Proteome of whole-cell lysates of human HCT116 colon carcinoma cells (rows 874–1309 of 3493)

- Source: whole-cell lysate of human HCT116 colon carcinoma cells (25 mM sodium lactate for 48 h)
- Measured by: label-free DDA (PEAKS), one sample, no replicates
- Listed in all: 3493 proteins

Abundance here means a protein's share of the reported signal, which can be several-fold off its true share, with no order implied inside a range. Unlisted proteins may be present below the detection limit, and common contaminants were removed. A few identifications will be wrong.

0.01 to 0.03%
- ABCD3
- ABCE1
- ABHD11
- ACAA1
- ACAD9
- ACAT2
- ACOT7
- ACOT9
- ACP1
- ACTR1A
- ACTR2
- ADNP
- AGK
- AIMP1
- AK3
- AKAP13
- ALDH3A2
- ALDH9A1
- ANP32B
- ANXA11
- ANXA4
- AP2A1
- ARF4
- ARHGAP18
- ARPC1B
- ATAD3A
- ATP6V1A
- ATP6V1B2
- B2M
- BAZ1B
- BCAP31
- BCCIP
- BLVRB
- BMS1
- BZW1
- CAVIN1
- CBX5
- CCAR1
- CD109
- CDH1
- CDH3
- CHCHD3
- CLPP
- CLTA
- CNBP
- CNDP2
- CNP
- COPE
- COPG1
- COX20
- COX6B1
- COX7A2
- CPT1A
- CSNK2B
- CYRIB
- DBI
- DCTPP1
- DDX23
- DDX24
- DDX39A
- DHCR24
- DIS3
- DNM2
- DPY30
- DUT
- EDC4
- EIF3H
- EIF3M
- EIF4E
- EIF4G2
- EIF5B
- ELOC
- EMG1
- EPB41L2
- EPHX1
- ERP44
- EXOSC10
- F11R
- FAM120A
- FAM162A
- FARSA
- FDPS
- FKBP2
- FKBP3
- FKBP5
- FLNC
- FXR1
- G3BP2
- GAR1
- GEMIN5
- GET3
- GLOD4
- GLS
- GNAI1
- GNAI2
- GORASP2
- GRHPR
- GSTK1
- H1-10
- HACD3
- HADH
- HDGFL2
- HIBCH
- HINT1
- HINT2
- HLA-B
- HLA-C
- HM13
- HMGA2
- HMGB3
- HMGCS1
- HMGN1
- HNRNPH2
- IDH3B
- IFI30
- IGF2BP2
- ILVBL
- IPO7
- IRF2BPL
- ITGA6
- JPT1
- KIF5B
- KPNA2
- LIMA1
- LSM2
- LUC7L3
- LYPLA1
- LYPLA2
- MACROD1
- MACROH2A2
- MAGOH
- MAOB
- MARCKS
- MARCKSL1
- MESD
- METAP2
- MLEC
- MOGS
- MPST
- MRPL1
- MRPL10
- MRPL15
- MRPL19
- MRPL37
- MRPL38
- MRPL45
- MRPS18B
- MRPS22
- MRPS23
- MRPS27
- MRPS34
- MRPS35
- MRPS7
- MRPS9
- MRRF
- MRTO4
- MSI2
- MTA2
- MTX2
- NDUFA10
- NDUFA5
- NDUFA9
- NDUFS2
- NDUFS5
- NEDD8
- NHP2
- NIFK
- NOC2L
- NOC3L
- NOL6
- NPLOC4
- NSFL1C
- NUCB1
- NUDT5
- NUP133
- NUP205
- NUP98
- OGDH
- OSBPL8
- OXCT1
- PABPC4
- PAFAH1B3
- PAK2
- PCMT1
- PDCD6
- PDS5A
- PGM1
- PHF5A
- PHIP
- PICALM
- PKP3
- PLS3
- PNP
- PREP
- PRKAR1A
- PSMA3
- PSMB4
- PSMD14
- PSMD6
- PSME2
- PTCD3
- PTGES2
- PTRH2
- PUM3
- RAB10
- RAB5C
- RAC1
- RBM17
- RBM4
- RBM8A
- RBP1
- RFC4
- RNPEP
- RO60
- RPA2
- RPA3
- RPL34
- RPL37A
- RPL7L1
- RPS27
- RPS29
- RRP1B
- RRP9
- RTRAF
- S100A14
- S100A16
- SARS2
- SART1
- SDHB
- SEC61B
- SF3A2
- SGTA
- SH3BGRL
- SH3BGRL3
- SKIC8
- SLC16A1
- SLC1A5
- SLC25A10
- SLC25A11
- SLC25A24
- SLC2A1
- SMARCC1
- SMC1A
- SMC3
- SMS
- SNRPG
- SOD1
- SON
- SRP72
- SRPRB
- SRSF10
- SRSF6
- STT3A
- SUGT1
- SUMO1
- SYMPK
- TACO1
- TBL3
- TECR
- TFAM
- TFG
- TIMM13
- TKFC
- TM9SF4
- TMED2
- TMED7
- TMEM43
- TMOD3
- TMPO
- TMX1
- TPD52
- TPM4
- TRA2A
- TSFM
- TST
- TUBA1C
- TUBB4B
- TUBB6
- TXNDC12
- TXNL1
- UBA2
- UBE2K
- UPF1
- UQCRQ
- USO1
- USP10
- USP39
- VPS35
- WARS1
- WDR12
- WDR3
- WDR36
- WDR43
- WDR77
- XPNPEP1
- YTHDF2
- ZFR
- ZNF207

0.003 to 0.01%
- ABRACL
- ACADSB
- ACO1
- ACOX1
- ADAM10
- ADSL
- AKR7A2
- AP2M1
- ARCN1
- ARF5
- ARF6
- ARPC2
- ATP1B1
- ATP5IF1
- BAG2
- BCAS2
- BOLA2
- CD59
- CDK1
- CDV3
- CELF1
- CLPTM1
- CLPX
- COPS4
- CRKL
- CSDE1
- CTBP1
- CTBP2
- CTSC
- DCXR
- DDX27
- DLG1
- DNAJB11
- DPM1
- EBP
- ECI2
- EGFR
- EPHA2
- EVPL
- GADD45GIP1
- GDI1
- GGH
- GNG5
- GRB2
- HAT1
- HIBADH
- HNRNPLL
- HPCAL1
- HSDL2
- HUWE1
- IDH3G
- KRR1
- LIN7C
- LRRC47
- LSM8
- LUC7L2
- MGST1
- MIX23
- MPP7
- MRPL11
- MRPL2
- MRPL3
- MRPL4
- MRPL41
- MRPL43
- MRPL44
- MRPL49
- MRPL50
- MRPS30
- MYH10
- NCBP1
- NCLN
- NDUFA13
- NDUFS8
- NIPSNAP2
- NOC4L
- NSDHL
- NSUN2
- NT5DC1
- NUP160
- NUP50
- OTUB1
- PDHX
- PGRMC2
- PLCB3
- POLDIP3
- POLR2B
- PPID
- PPIH
- PPP1CB
- PPT1
- PRCP
- PRPF3
- PRPF31
- PSMB3
- PSMD12
- PSMD5
- PSME3
- PTK2
- PTPRF
- PWP2
- RDX
- RHOA
- RPF2
- RRP1
- SARS1
- SCAMP1
- SDCBP
- SEPTIN11
- SF3B5
- SF3B6
- SMARCA4
- SMARCE1
- SMCHD1
- SNW1
- SPCS2
- SRP68
- SRPRA
- SUCLA2
- SUPT5H
- SYPL1
- TBL1XR1
- TIMM50
- TOMM20
- TSPO
- TUBB3
- TWF2
- TXN2
- TXNRD1
- UBTF
- UCHL5
- USP14
- UTP14A
- UTP15
- VAPB
- VRK1
- YARS2
- ZYX